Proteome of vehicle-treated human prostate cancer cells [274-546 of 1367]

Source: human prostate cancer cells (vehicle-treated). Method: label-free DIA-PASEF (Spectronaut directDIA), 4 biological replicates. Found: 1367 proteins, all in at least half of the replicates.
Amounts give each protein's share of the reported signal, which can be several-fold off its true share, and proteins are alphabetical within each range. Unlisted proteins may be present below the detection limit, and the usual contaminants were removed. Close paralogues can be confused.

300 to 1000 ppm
  ACADS Short-chain specific acyl-CoA dehydrogenase, mitochondrial [P16219]
  ACO2 Aconitate hydratase, mitochondrial [Q99798]
  ACSL1 Long-chain-fatty-acid--CoA ligase 1 [P33121]
  ACTN4 Alpha-actinin-4 [O43707]
  ALDH18A1 Delta-1-pyrroline-5-carboxylate synthase [P54886]
  ALDH3A2 Aldehyde dehydrogenase family 3 member A2 [P51648]
  ALDH9A1 4-trimethylaminobutyraldehyde dehydrogenase [P49189]
  ANK2 Ankyrin-2 [Q01484]
  ANXA11 Annexin A11 [P50995]
  AP2B1 AP-2 complex subunit beta [P63010]
  ATAD3A ATPase family AAA domain-containing protein 3A [Q9NVI7]
  ATP1B3 Sodium/potassium-transporting ATPase subunit beta-3 [P54709]
  ATP5PD ATP synthase peripheral stalk subunit d, mitochondrial [O75947]
  BAIAP2 BAR/IMD domain-containing adapter protein 2 [Q9UQB8]
  BPNT2 Golgi-resident adenosine 3',5'-bisphosphate 3'-phosphatase [Q9NX62]
  CAPZA1 F-actin-capping protein subunit alpha-1 [P52907]
  CCAR1 Cell division cycle and apoptosis regulator protein 1 [Q8IX12]
  CDC5L Cell division cycle 5-like protein [Q99459]
  CDK5RAP3 CDK5 regulatory subunit-associated protein 3 [Q96JB5]
  CLPB Mitochondrial disaggregase [Q9H078]
  COLGALT1 Procollagen galactosyltransferase 1 [Q8NBJ5]
  COPA Coatomer subunit alpha [P53621]
  CYC1 Cytochrome c1, heme protein, mitochondrial [P08574]
  CYCS Cytochrome c [P99999]
  DDB1 DNA damage-binding protein 1 [Q16531]
  DDOST Dolichyl-diphosphooligosaccharide--protein glycosyltransferase 48 kDa subunit [P39656]
  DDX3X ATP-dependent RNA helicase DDX3X [O00571]
  DHCR7 7-dehydrocholesterol reductase [Q9UBM7]
  DHRS4 Dehydrogenase/reductase SDR family member 4 [Q9BTZ2]
  DKC1 H/ACA ribonucleoprotein complex subunit DKC1 [O60832]
  DLD Dihydrolipoyl dehydrogenase, mitochondrial [P09622]
  ECI1 Enoyl-CoA delta isomerase 1, mitochondrial [P42126]
  ECI2 Enoyl-CoA delta isomerase 2 [O75521]
  EEF1B2 Elongation factor 1-beta [P24534]
  EEF1D Elongation factor 1-delta [P29692]
  EEF2 Elongation factor 2 [P13639]
  EIF2S1 Eukaryotic translation initiation factor 2 subunit 1 [P05198]
  EMC1 ER membrane protein complex subunit 1 [Q8N766]
  ENO1 Alpha-enolase [P06733]
  ERLIN2 Erlin-2 [O94905]
  ERP44 Endoplasmic reticulum resident protein 44 [Q9BS26]
  FKBP11 Peptidyl-prolyl cis-trans isomerase FKBP11 [Q9NYL4]
  FLNB Filamin-B [O75369]
  FLOT2 Flotillin-2 [Q14254]
  GBA1 Lysosomal acid glucosylceramidase [P04062]
  GLUD1 Glutamate dehydrogenase 1, mitochondrial [P00367]
  GPI Glucose-6-phosphate isomerase [P06744]
  GRPEL1 GrpE protein homolog 1, mitochondrial [Q9HAV7]
  GSR Glutathione reductase, mitochondrial [P00390]
  HK1 Hexokinase-1 [P19367]
  HM13 Signal peptide peptidase [Q8TCT9]
  HNRNPDL Heterogeneous nuclear ribonucleoprotein D-like [O14979]
  HNRNPH1 Heterogeneous nuclear ribonucleoprotein H [P31943]
  IMMT MICOS complex subunit MIC60 [Q16891]
  IVD Isovaleryl-CoA dehydrogenase, mitochondrial [P26440]
  JUP Junction plakoglobin [P14923]
  KHDRBS1 KH domain-containing, RNA-binding, signal transduction-associated protein 1 [Q07666]
  KHSRP Far upstream element-binding protein 2 [Q92945]
  KPNA2 Importin subunit alpha-1 [P52292]
  LAMP1 Lysosome-associated membrane glycoprotein 1 [P11279]
  LAMP2 Lysosome-associated membrane glycoprotein 2 [P13473]
  LBR Delta(14)-sterol reductase LBR [Q14739]
  LETM1 Mitochondrial proton/calcium exchanger protein [O95202]
  LMNB2 Lamin-B2 [Q03252]
  ME2 NAD-dependent malic enzyme, mitochondrial [P23368]
  MME Neprilysin [P08473]
  MOGS Mannosyl-oligosaccharide glucosidase [Q13724]
  MRPL19 Large ribosomal subunit protein bL19m [P49406]
  MRPL45 Large ribosomal subunit protein mL45 [Q9BRJ2]
  MRPS2 Small ribosomal subunit protein uS2m [Q9Y399]
  MRPS22 Small ribosomal subunit protein mS22 [P82650]
  MRPS27 Small ribosomal subunit protein mS27 [Q92552]
  MTDH Protein LYRIC [Q86UE4]
  NCAM2 Neural cell adhesion molecule 2 [O15394]
  NCLN BOS complex subunit NCLN [Q969V3]
  NCSTN Nicastrin [Q92542]
  NDUFA5 NADH dehydrogenase [ubiquinone] 1 alpha subcomplex subunit 5 [Q16718]
  NOP2 28S rRNA (cytosine(4447)-C(5))-methyltransferase [P46087]
  NOP58 Nucleolar protein 58 [Q9Y2X3]
  NSDHL Sterol-4-alpha-carboxylate 3-dehydrogenase, decarboxylating [Q15738]
  OSBPL8 Oxysterol-binding protein-related protein 8 [Q9BZF1]
  OXCT1 Succinyl-CoA:3-ketoacid coenzyme A transferase 1, mitochondrial [P55809]
  PA2G4 Proliferation-associated protein 2G4 [Q9UQ80]
  PC Pyruvate carboxylase, mitochondrial [P11498]
  PKP3 Plakophilin-3 [Q9Y446]
  PNPT1 Polyribonucleotide nucleotidyltransferase 1, mitochondrial [Q8TCS8]
  PPIA Peptidyl-prolyl cis-trans isomerase A [P62937]
  PRKDC DNA-dependent protein kinase catalytic subunit [P78527]
  PSAP Prosaposin [P07602]
  PTBP1 Polypyrimidine tract-binding protein 1 [P26599]
  PTPMT1 Phosphatidylglycerophosphatase and protein-tyrosine phosphatase 1 [Q8WUK0]
  PYCR1 Pyrroline-5-carboxylate reductase 1, mitochondrial [P32322]
  RAB5C Ras-related protein Rab-5C [P51148]
  RALB Ras-related protein Ral-B [P11234]
  RAP1B/RAP1A Ras-related protein Rap-1b [P61224]
  RBM4B/RBM4 RNA-binding protein 4B [Q9BQ04]
  REEP6 Receptor expression-enhancing protein 6 [Q96HR9]
  RPL21 Large ribosomal subunit protein eL21 [P46778]
  RPL9 Large ribosomal subunit protein uL6 [P32969]
  RPS10 Small ribosomal subunit protein eS10 [P46783]
  RPS8 Small ribosomal subunit protein eS8 [P62241]
  RRBP1 Ribosome-binding protein 1 [Q9P2E9]
  RTN4 Reticulon-4 [Q9NQC3]
  SEC22B Vesicle-trafficking protein SEC22b [O75396]
  SEC61A1 Protein transport protein Sec61 subunit alpha isoform 1 [P61619]
  SF3B1 Splicing factor 3B subunit 1 [O75533]
  SLC25A10 Mitochondrial dicarboxylate carrier [Q9UBX3]
  SLC25A13 Electrogenic aspartate/glutamate antiporter SLC25A13, mitochondrial [Q9UJS0]
  SNRPE Small nuclear ribonucleoprotein E [P62304]
  SRP14 Signal recognition particle 14 kDa protein [P37108]
  SRSF7 Serine/arginine-rich splicing factor 7 [Q16629]
  SRSF9 Serine/arginine-rich splicing factor 9 [Q13242]
  STIM1 Stromal interaction molecule 1 [Q13586]
  STT3A Dolichyl-diphosphooligosaccharide--protein glycosyltransferase subunit STT3A [P46977]
  SUCLA2 Succinate--CoA ligase [ADP-forming] subunit beta, mitochondrial [Q9P2R7]
  SUCLG1 Succinate--CoA ligase [ADP/GDP-forming] subunit alpha, mitochondrial [P53597]
  SUCLG2 Succinate--CoA ligase [GDP-forming] subunit beta, mitochondrial [Q96I99]
  TALDO1 Transaldolase [P37837]
  TFRC Transferrin receptor protein 1 [P02786]
  THEM6 Protein THEM6 [Q8WUY1]
  TIMM44 Mitochondrial import inner membrane translocase subunit TIM44 [O43615]
  TMCO1 Calcium load-activated calcium channel [Q9UM00]
  TMED10 Transmembrane emp24 domain-containing protein 10 [P49755]
  TMPO Lamina-associated polypeptide 2, isoform alpha [P42166]
  TMX1 Thioredoxin-related transmembrane protein 1 [Q9H3N1]
  TOMM22 Mitochondrial import receptor subunit TOM22 homolog [Q9NS69]
  TOMM70 Mitochondrial import receptor subunit TOM70 [O94826]
  TOP2B DNA topoisomerase 2-beta [Q02880]
  TPI1 Triosephosphate isomerase [P60174]
  TRIM28 Transcription intermediary factor 1-beta [Q13263]
  TUBA4A Tubulin alpha-4A chain [P68366]
  UBE2N Ubiquitin-conjugating enzyme E2 N [P61088]
  UFL1 E3 UFM1-protein ligase 1 [O94874]
  UQCRFS1P1/UQCRFS1 Putative cytochrome b-c1 complex subunit Rieske-like protein 1 [P0C7P4]
  WDR36 WD repeat-containing protein 36 [Q8NI36]
  YWHAE 14-3-3 protein epsilon [P62258]

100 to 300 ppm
  AADAT Kynurenine/alpha-aminoadipate aminotransferase, mitochondrial [Q8N5Z0]
  ABHD10 Palmitoyl-protein thioesterase ABHD10, mitochondrial [Q9NUJ1]
  ABHD11 sn-1-specific diacylglycerol lipase ABHD11 [Q8NFV4]
  ACADM Medium-chain specific acyl-CoA dehydrogenase, mitochondrial [P11310]
  ACLY ATP-citrate synthase [P53396]
  ACOT1 Acyl-coenzyme A thioesterase 1 [Q86TX2]
  ACOT13 Acyl-coenzyme A thioesterase 13 [Q9NPJ3]
  ACTN1 Alpha-actinin-1 [P12814]
  AGK Acylglycerol kinase, mitochondrial [Q53H12]
  AK4 Adenylate kinase 4, mitochondrial [P27144]
  ALDH1B1 Aldehyde dehydrogenase X, mitochondrial [P30837]
  ALDH2 Aldehyde dehydrogenase, mitochondrial [P05091]
  ALDH4A1 Delta-1-pyrroline-5-carboxylate dehydrogenase, mitochondrial [P30038]
  ANXA7 Annexin A7 [P20073]
  AP1B1 AP-1 complex subunit beta-1 [Q10567]
  ARPC4 Actin-related protein 2/3 complex subunit 4 [P59998]
  ATP5MF ATP synthase F(0) complex subunit f, mitochondrial [P56134]
  ATP5MJ ATP synthase F(0) complex subunit j, mitochondrial [P56378]
  ATP6V0D1 V-type proton ATPase subunit d 1 [P61421]
  BSG Basigin [P35613]
  C8orf82 UPF0598 protein C8orf82 [Q6P1X6]
  CALR Calreticulin [P27797]
  CALU Calumenin [O43852]
  CARS2 Probable cysteine--tRNA ligase, mitochondrial [Q9HA77]
  CBX3 Chromobox protein homolog 3 [Q13185]
  CCT6A T-complex protein 1 subunit zeta [P40227]
  CHCHD3 MICOS complex subunit MIC19 [Q9NX63]
  CKAP5 Cytoskeleton-associated protein 5 [Q14008]
  CLPP ATP-dependent Clp protease proteolytic subunit, mitochondrial [Q16740]
  CNDP2 Cytosolic non-specific dipeptidase [Q96KP4]
  CNP 2',3'-cyclic-nucleotide 3'-phosphodiesterase [P09543]
  CNPY2 Protein canopy homolog 2 [Q9Y2B0]
  CYB5R1 NADH-cytochrome b5 reductase 1 [Q9UHQ9]
  CYP51A1 Lanosterol 14-alpha demethylase [Q16850]
  DCXR L-xylulose reductase [Q7Z4W1]
  EEF1G Elongation factor 1-gamma [P26641]
  EIF2S3/EIF2S3B Eukaryotic translation initiation factor 2 subunit 3 [P41091]
  EIF4A3 Eukaryotic initiation factor 4A-III [P38919]
  ERLIN1 Erlin-1 [O75477]
  F11R Junctional adhesion molecule A [Q9Y624]
  FARSB Phenylalanine--tRNA ligase beta subunit [Q9NSD9]
  FDXR NADPH:adrenodoxin oxidoreductase, mitochondrial [P22570]
  FECH Ferrochelatase, mitochondrial [P22830]
  FTSJ3 pre-rRNA 2'-O-ribose RNA methyltransferase FTSJ3 [Q8IY81]
  FUS RNA-binding protein FUS [P35637]
  FXR1 RNA-binding protein FXR1 [P51114]
  GAR1 H/ACA ribonucleoprotein complex subunit 1 [Q9NY12]
  GNB2 Guanine nucleotide-binding protein G(I)/G(S)/G(T) subunit beta-2 [P62879]
  GNL3 Guanine nucleotide-binding protein-like 3 [Q9BVP2]
  GRSF1 G-rich sequence factor 1 [Q12849]
  GTPBP4 GTP-binding protein 4 [Q9BZE4]
  H1-0 Histone H1.0 [P07305]
  HEATR1 HEAT repeat-containing protein 1 [Q9H583]
  HEXB Beta-hexosaminidase subunit beta [P07686]
  HNRNPR Heterogeneous nuclear ribonucleoprotein R [O43390]
  IARS2 Isoleucine--tRNA ligase, mitochondrial [Q9NSE4]
  KRR1 KRR1 small subunit processome component homolog [Q13601]
  KTN1 Kinectin [Q86UP2]
  LARP1 La-related protein 1 [Q6PKG0]
  LONP2 Lon protease homolog 2, peroxisomal [Q86WA8]
  MACROH2A2 Core histone macro-H2A.2 [Q9P0M6]
  MIA3 Transport and Golgi organization protein 1 homolog [Q5JRA6]
  MMUT Methylmalonyl-CoA mutase, mitochondrial [P22033]
  MPDU1 Mannose-P-dolichol utilization defect 1 protein [O75352]
  MRPL15 Large ribosomal subunit protein uL15m [Q9P015]
  MRPL17 Large ribosomal subunit protein bL17m [Q9NRX2]
  MRPL21 Large ribosomal subunit protein bL21m [Q7Z2W9]
  MRPL22 Large ribosomal subunit protein uL22m [Q9NWU5]
  MRPL39 Large ribosomal subunit protein mL39 [Q9NYK5]
  MRPL41 Large ribosomal subunit protein mL41 [Q8IXM3]
  MRPL43 Large ribosomal subunit protein mL43 [Q8N983]
  MRPS17 Small ribosomal subunit protein uS17m [Q9Y2R5]
  MRPS18A Large ribosomal subunit protein mL66 [Q9NVS2]
  MRRF Ribosome-recycling factor, mitochondrial [Q96E11]
  MTCH2 Mitochondrial carrier homolog 2 [Q9Y6C9]
  MTHFD1 C-1-tetrahydrofolate synthase, cytoplasmic [P11586]
  MYBBP1A Myb-binding protein 1A [Q9BQG0]
  MYH9 Myosin-9 [P35579]
  MYO6 Unconventional myosin-VI [Q9UM54]
  NDUFA2 NADH dehydrogenase [ubiquinone] 1 alpha subcomplex subunit 2 [O43678]
  NDUFA6 NADH dehydrogenase [ubiquinone] 1 alpha subcomplex subunit 6 [P56556]
  NDUFA9 NADH dehydrogenase [ubiquinone] 1 alpha subcomplex subunit 9, mitochondrial [Q16795]
  NOMO3/NOMO1/NOMO2 BOS complex subunit NOMO3 [P69849]
  NRAS/KRAS GTPase NRas [P01111]
  NUMA1 Nuclear mitotic apparatus protein 1 [Q14980]
  OGDH 2-oxoglutarate dehydrogenase complex component E1 [Q02218]
  OPA1 Dynamin-like GTPase OPA1, mitochondrial [O60313]
  PDHA1 Pyruvate dehydrogenase E1 component subunit alpha, somatic form, mitochondrial [P08559]
  PDHX Pyruvate dehydrogenase protein X component, mitochondrial [O00330]
  PES1 Pescadillo homolog [O00541]
  PITRM1 Presequence protease, mitochondrial [Q5JRX3]
  PLCB4 1-phosphatidylinositol 4,5-bisphosphate phosphodiesterase beta-4 [Q15147]
  PLOD1 Procollagen-lysine,2-oxoglutarate 5-dioxygenase 1 [Q02809]
  PMPCB Mitochondrial-processing peptidase subunit beta [O75439]
  PPA1 Inorganic pyrophosphatase [Q15181]
  PPIF Peptidyl-prolyl cis-trans isomerase F, mitochondrial [P30405]
  PRKAR2A cAMP-dependent protein kinase type II-alpha regulatory subunit [P13861]
  PRPF19 Pre-mRNA-processing factor 19 [Q9UMS4]
  PTCD3 Small ribosomal subunit protein mS39 [Q96EY7]
  PTGFRN Prostaglandin F2 receptor negative regulator [Q9P2B2]
  PUF60 Poly(U)-binding-splicing factor PUF60 [Q9UHX1]
  RBM39 RNA-binding protein 39 [Q14498]
  RPL15 Large ribosomal subunit protein eL15 [P61313]
  RPL17 Large ribosomal subunit protein uL22 [P18621]
  RPL18A Large ribosomal subunit protein eL20 [Q02543]
  RPN2 Dolichyl-diphosphooligosaccharide--protein glycosyltransferase subunit 2 [P04844]
  RPS12 Small ribosomal subunit protein eS12 [P25398]
  RPS14 Small ribosomal subunit protein uS11 [P62263]
  RPS20 Small ribosomal subunit protein uS10 [P60866]
  RPS24 Small ribosomal subunit protein eS24 [P62847]
  RRP9 U3 small nucleolar RNA-interacting protein 2 [O43818]
  RUVBL1 RuvB-like 1 [Q9Y265]
  SAFB Scaffold attachment factor B1 [Q15424]
  SDHB Succinate dehydrogenase [ubiquinone] iron-sulfur subunit, mitochondrial [P21912]
  SERPINB6 Serpin B6 [P35237]
  SF3B3 Splicing factor 3B subunit 3 [Q15393]
  SLC35B2 Adenosine 3'-phospho 5'-phosphosulfate transporter 1 [Q8TB61]
  SNU13 NHP2-like protein 1 [P55769]
  SOD2 Superoxide dismutase [Mn], mitochondrial [P04179]
  SPTBN2 Spectrin beta chain, non-erythrocytic 2 [O15020]
  SRP9 Signal recognition particle 9 kDa protein [P49458]
  SRPRB Signal recognition particle receptor subunit beta [Q9Y5M8]
  STIP1 Stress-induced-phosphoprotein 1 [P31948]
  STOML2 Stomatin-like protein 2, mitochondrial [Q9UJZ1]
  SYNGR2 Synaptogyrin-2 [O43760]
  TFB2M Dimethyladenosine transferase 2, mitochondrial [Q9H5Q4]
  TKT Transketolase [P29401]
  TMX2 Thioredoxin-related transmembrane protein 2 [Q9Y320]
  TRMT10C tRNA methyltransferase 10 homolog C [Q7L0Y3]
  TSFM Elongation factor Ts, mitochondrial [P43897]
  UGGT1 UDP-glucose:glycoprotein glucosyltransferase 1 [Q9NYU2]
  USP10 Ubiquitin carboxyl-terminal hydrolase 10 [Q14694]
  UTP14A U3 small nucleolar RNA-associated protein 14 homolog A [Q9BVJ6]
  VAPA Vesicle-associated membrane protein-associated protein A [Q9P0L0]
  VDAC3 Non-selective voltage-gated ion channel VDAC3 [Q9Y277]
  XRCC6 X-ray repair cross-complementing protein 6 [P12956]
  YWHAG 14-3-3 protein gamma [P61981]